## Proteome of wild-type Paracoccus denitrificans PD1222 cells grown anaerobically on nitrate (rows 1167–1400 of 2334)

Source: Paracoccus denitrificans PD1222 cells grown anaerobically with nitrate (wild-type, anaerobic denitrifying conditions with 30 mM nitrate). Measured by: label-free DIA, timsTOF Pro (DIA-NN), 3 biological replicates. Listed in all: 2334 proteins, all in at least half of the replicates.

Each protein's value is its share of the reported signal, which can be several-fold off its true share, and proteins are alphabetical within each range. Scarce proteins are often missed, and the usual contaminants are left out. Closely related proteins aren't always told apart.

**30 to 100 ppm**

| gene | protein name |
| --- | --- |
| aroK | Shikimate kinase |
| betI | HTH-type transcriptional regulator BetI |
| def | Peptide deformylase |
| dnaA | Chromosomal replication initiator protein DnaA |
| dnaX | DNA polymerase III subunit gamma/tau |
| dusA | tRNA-dihydrouridine(20/20a) synthase |
| glgA | Glycogen synthase |
| glgC | Glucose-1-phosphate adenylyltransferase |
| hisE | Phosphoribosyl-ATP pyrophosphatase |
| lolD | Lipoprotein-releasing system ATP-binding protein LolD |
| lptD | LPS-assembly protein LptD |
| map | Methionine aminopeptidase |
| mnmE | tRNA modification GTPase MnmE |
| moaA | GTP 3',8-cyclase |
| murB | UDP-N-acetylenolpyruvoylglucosamine reductase |
| murG | UDP-N-acetylglucosamine--N-acetylmuramyl-(pentapeptide) pyrophosphoryl-undecaprenol N-acetylglucosamine transferase |
| mutS | DNA mismatch repair protein MutS |
| nirDL | Siroheme decarboxylase NirDL subunit |
| nirI | Protein NirI |
| nth | Endonuclease III |
| Pden_0012 | Endoribonuclease L-PSP |
| Pden_0016 | S-(hydroxymethyl)glutathione dehydrogenase |
| Pden_0026 | Amino acid/amide ABC transporter substrate-binding protein, HAAT family |
| Pden_0027 | 40-residue YVTN family beta-propeller repeat protein |
| Pden_0034 | ABC transporter related protein |
| Pden_0057 | SPFH domain, Band 7 family protein |
| Pden_0169 | Regulatory protein, IclR |
| Pden_0206 | Short-chain dehydrogenase/reductase SDR |
| Pden_0211 | Transcriptional regulator, MerR family |
| Pden_0240 | Transcriptional regulator, GntR family |
| Pden_0250 | Transcriptional regulator, RpiR family |
| Pden_0290 | Aminotransferase |
| Pden_0300 | Periplasmic binding protein |
| Pden_0308 | Uncharacterized protein UPF0065 |
| Pden_0323 | Biotin carboxyl carrier protein / biotin carboxylase |
| Pden_0330 | NADPH-dependent FMN reductase |
| Pden_0420 | Signal peptidase I |
| Pden_0501 | Molybdopterin adenylyltransferase |
| Pden_0527 | Nucleoside ABC transporter ATP-binding protein |
| Pden_0532 | UspA domain protein |
| Pden_0580 | YjiS-like domain-containing protein |
| Pden_0639 | YcjX family protein |
| Pden_0643 | Dienelactone hydrolase |
| Pden_0660 | Gamma-glutamyltransferase 1, Threonine peptidase, MEROPS family T03 |
| Pden_0680 | Transcriptional regulator, GntR family |
| Pden_0712 | N-formylglutamate amidohydrolase |
| Pden_0786 | Transcriptional regulator, LuxR family |
| Pden_0818 | Hemimethylated DNA binding protein |
| Pden_0824 | Alpha-E domain-containing protein |
| Pden_0828 | Hydratase/decarboxylase |
| Pden_0838 | Amino acid adenylation domain |
| Pden_0863 | Phosphoenolpyruvate--protein phosphotransferase |
| Pden_0927 | Deoxyguanosinetriphosphate triphosphohydrolase-like protein |
| Pden_0940 | Transcriptional regulator, LysR family |
| Pden_0952 | DSBA oxidoreductase |
| Pden_0978 | Uncharacterized protein |
| Pden_1032 | Monosaccharide ABC transporter substrate-binding protein, CUT2 family |
| Pden_1040 | Short-chain dehydrogenase/reductase SDR |
| Pden_1046 | Transcriptional regulator, LacI family |
| Pden_1147 | Amino acid ABC transporter substrate-binding protein, PAAT family |
| Pden_1262 | DUF2237 domain-containing protein |
| Pden_1293 | Serine acetyltransferase |
| Pden_1313 | PepSY domain-containing protein |
| Pden_1386 | Magnesium transporter MgtE |
| Pden_1387 | Inositol monophosphatase |
| Pden_1397 | L-glutamine synthetase |
| Pden_1405 | Biopolymer transporter ExbB |
| Pden_1439 | ATP-dependent endonuclease |
| Pden_1524 | Putative chromosome segregation SMC protein |
| Pden_1668 | ABC transporter related protein |
| Pden_1674 | 2-keto-myo-inositol dehydratase |
| Pden_1676 | 5-dehydro-2-deoxygluconokinase |
| Pden_1680 | Oxidoreductase domain protein |
| Pden_1717 | Amino acid/amide ABC transporter substrate-binding protein, HAAT family |
| Pden_1719 | AMP-dependent synthetase and ligase |
| Pden_1722 | Transcriptional regulator, GntR family |
| Pden_1729 | Alanine dehydrogenase |
| Pden_1755 | 16S rRNA m(2)G 1207 methyltransferase |
| Pden_1784 | Two component transcriptional regulator, LuxR family |
| Pden_1801 | Heat shock protein DnaJ domain protein |
| Pden_1802 | AAA+ family ATPase |
| Pden_1818 | Aminotransferase |
| Pden_1838 | Phosphoesterase, PA-phosphatase related protein |
| Pden_1844 | 4Fe-4S ferredoxin, iron-sulfur binding domain protein |
| Pden_1855 | ABC transporter related protein |
| Pden_1864 | Putative transcriptional regulator, MerR family |
| Pden_1874 | Heat shock protein DnaJ domain protein |
| Pden_1901 | ABC transporter related protein |
| Pden_1915 | UPF0178 protein Pden_1915 |
| Pden_1989 | AFG1-family ATPase |
| Pden_2006 | Glycosyltransferase 61 catalytic domain-containing protein |
| Pden_2028 | DUF465 domain-containing protein |
| Pden_2122 | dTDP-4-dehydrorhamnose 3,5-epimerase |
| Pden_2135 | Uncharacterized protein |
| Pden_2145 | DNA polymerase III, delta prime subunit |
| Pden_2149 | Binding-protein-dependent transport systems inner membrane component |
| Pden_2171 | Uncharacterized protein |
| Pden_2190 | Uncharacterized protein |
| Pden_2205 | Heat shock protein Hsp20 |
| Pden_2211 | Purine nucleoside phosphorylase |
| Pden_2215 | Ribosomal large subunit pseudouridine synthase D |
| Pden_2253 | Glutathione-dependent formaldehyde-activating, GFA |
| Pden_2264 | Glutathione S-transferase, N-terminal domain |
| Pden_2277 | N-formylglutamate amidohydrolase |
| Pden_2287 | Membrane protein of uknown function UCP014873 |
| Pden_2289 | Glutathione S-transferase, N-terminal domain |
| Pden_2296 | UDP-glucose 4-epimerase |
| Pden_2315 | Mammalian cell entry related domain protein |
| Pden_2323 | Putative methyltransferase |
| Pden_2367 | Alcohol dehydrogenase GroES domain protein |
| Pden_2370 | Peptidase S16, lon domain protein |
| Pden_2393 | 6-phosphogluconate dehydrogenase, decarboxylating |
| Pden_2403 | Transcriptional regulator, XRE family |
| Pden_2407 | Mur ligase, middle domain protein |
| Pden_2409 | AB hydrolase-1 domain-containing protein |
| Pden_2476 | Glutamine--fructose-6-phosphate transaminase |
| Pden_2483 | Nitric oxide reductase, NorB subunit apoprotein |
| Pden_2492 | Siroheme decarboxylase |
| Pden_2507 | Peptidase M23B |
| Pden_2536 | Precorrin-3 methyltransferase |
| Pden_2538 | Precorrin-6y C5,15-methyltransferase (Decarboxylating), CbiE subunit |
| Pden_2564 | Amino acid adenylation domain |
| Pden_2586 | Glutaredoxin |
| Pden_2588 | Transcriptional regulator, MarR family |
| Pden_2600 | Two component transcriptional regulator, winged helix family |
| Pden_2622 | Peptidase inhibitor I78 family protein |
| Pden_2653 | Efflux transporter, RND family, MFP subunit |
| Pden_2659 | Murein endopeptidase, Metallo peptidase, MEROPS family M74 |
| Pden_2671 | Amidase |
| Pden_2680 | Glucokinase |
| Pden_2709 | Lysine--2-oxoglutarate reductase |
| Pden_2749 | 2-keto-3-deoxy-phosphogalactonate aldolase |
| Pden_2762 | Pyridoxal phosphate homeostasis protein |
| Pden_2766 | Secreted periplasmic protein |
| Pden_2794 | DNA helicase |
| Pden_2796 | Nucleotidyl transferase |
| Pden_2806 | Glutathione-dependent formaldehyde-activating, GFA |
| Pden_2821 | NepR domain-containing protein |
| Pden_2843 | GCN5-related N-acetyltransferase |
| Pden_2858 | Formate dehydrogenase gamma subunit |
| Pden_2867 | Transcriptional regulator, MerR family |
| Pden_2907 | Acetyl-CoA acetyltransferase |
| Pden_2917 | 8-amino-7-oxononanoate synthase |
| Pden_2943 | RND efflux system, outer membrane lipoprotein, NodT family |
| Pden_2950 | DUF2927 domain-containing protein |
| Pden_2984 | Methyltransferase type 11 |
| Pden_3029 | TonB-dependent siderophore receptor |
| Pden_3038 | Choline/carnitine/betaine transporter |
| Pden_3092 | Uncharacterized protein |
| Pden_3148 | Periplasmic serine endoprotease DegP-like |
| Pden_3172 | DUF2285 domain-containing protein |
| Pden_3230 | AMP-dependent synthetase and ligase |
| Pden_3231 | Putative transcriptional regulator, IclR family |
| Pden_3235 | AB hydrolase-1 domain-containing protein |
| Pden_3258 | TRAP dicarboxylate transporter-DctP subunit |
| Pden_3266 | Uncharacterized protein UPF0065 |
| Pden_3349 | Nucleoid protein H-NS |
| Pden_3404 | Carbohydrate ABC transporter substrate-binding protein, CUT1 family |
| Pden_3447 | Efflux transporter, RND family, MFP subunit |
| Pden_3470 | Uncharacterized protein |
| Pden_3625 | AAA ATPase |
| Pden_3633 | Isovaleryl-CoA dehydrogenase |
| Pden_3646 | Heat shock protein Hsp20 |
| Pden_3650 | DUF2218 domain-containing protein |
| Pden_3665 | CinA domain protein |
| Pden_3679 | Swt1-like HEPN domain-containing protein |
| Pden_3682 | DUF4174 domain-containing protein |
| Pden_3684 | Propionyl-CoA carboxylase |
| Pden_3697 | Thiamine monophosphate synthase |
| Pden_3785 | 2-nitropropane dioxygenase, NPD |
| Pden_3795 | Chitooligosaccharide deacetylase |
| Pden_3821 | Alpha/beta hydrolase fold protein |
| Pden_3826 | RNA methyltransferase, TrmH family, group 3 |
| Pden_3830 | Putative transcriptional regulator, CopG/Arc/MetJ family |
| Pden_3868 | Zinc metallopeptidase putative |
| Pden_3871 | Gamma-glutamyl kinase |
| Pden_3893 | Septum formation initiator |
| Pden_3897 | 2-deoxy-D-ribose 5-phosphate aldolase |
| Pden_3928 | Amino acid/amide ABC transporter membrane protein 2, HAAT family |
| Pden_3979 | Enoyl-CoA hydratase |
| Pden_4001 | Purine nucleosidase |
| Pden_4018 | Amino acid/amide ABC transporter membrane protein 1, HAAT family |
| Pden_4038 | Mannose-1-phosphate guanylyltransferase |
| Pden_4049 | D-lyxose ketol-isomerase |
| Pden_4062 | (R)-citramalate synthase |
| Pden_4081 | NifU-related protein involved in Fe-S cluster formation |
| Pden_4106 | Nitrilotriacetate monooxygenase |
| Pden_4139 | Ferric uptake regulation protein |
| Pden_4171 | Formylmethanofuran dehydrogenase subunit E domain-containing protein |
| Pden_4201 | TonB-dependent heme/hemoglobin receptor family protein |
| Pden_4211 | SSS sodium solute transporter superfamily |
| Pden_4256 | Transcriptional regulator, LysR family |
| Pden_4280 | Transcriptional regulator, IclR family |
| Pden_4314 | Peptidase M16 domain protein |
| Pden_4322 | Metalloprotease TldD |
| Pden_4385 | ABC transporter related protein |
| Pden_4430 | Quinolinate phosphoribosyltransferase [decarboxylating] |
| Pden_4433 | Transcriptional regulator, IclR family |
| Pden_4449 | Assimilatory nitrate reductase (NADH) alpha subunit apoprotein |
| Pden_4456 | MOSC domain containing protein |
| Pden_4509 | YmdB family metallophosphoesterase |
| Pden_4519 | Activator of Hsp90 ATPase 1 family protein |
| Pden_4576 | SnoaL-like domain-containing protein |
| Pden_4592 | Uncharacterized peroxidase-related enzyme |
| Pden_4618 | Asp/Glu racemase |
| Pden_4619 | TRAP dicarboxylate transporter-DctP subunit |
| Pden_4685 | Secretion protein HlyD family protein |
| Pden_4739 | Alkylphosphonate utilization operon protein PhnA |
| Pden_4791 | Phospho-2-dehydro-3-deoxyheptonate aldolase |
| Pden_4801 | Phenylacetate-coenzyme A ligase |
| Pden_4802 | Transcriptional regulator, TetR family |
| Pden_4939 | UbiD family decarboxylase |
| Pden_4989 | Transcriptional regulator, Fis family |
| Pden_5013 | Alkanesulfonate monooxygenase |
| Pden_5017 | Nitroreductase domain-containing protein |
| Pden_5023 | NAD-dependent epimerase/dehydratase |
| Pden_5028 | Sulfotransferase domain-containing protein |
| Pden_5031 | ABC transporter related protein |
| pdxH | Pyridoxine/pyridoxamine 5'-phosphate oxidase |
| pncB | Nicotinate phosphoribosyltransferase |
| prmC | Release factor glutamine methyltransferase |
| proB | Glutamate 5-kinase |
| proC | Pyrroline-5-carboxylate reductase |
| pxpA | 5-oxoprolinase subunit A |
| pyrB | Aspartate carbamoyltransferase catalytic subunit |
| queA | S-adenosylmethionine:tRNA ribosyltransferase-isomerase |
| queF | NADPH-dependent 7-cyano-7-deazaguanine reductase |
| rlmE | Ribosomal RNA large subunit methyltransferase E |
| smc | Chromosome partition protein Smc |
| thyX | Flavin-dependent thymidylate synthase |
| tmk | Thymidylate kinase |
| trpD | Anthranilate phosphoribosyltransferase |
| tyrS | Tyrosine--tRNA ligase |
| uvrA | UvrABC system protein A |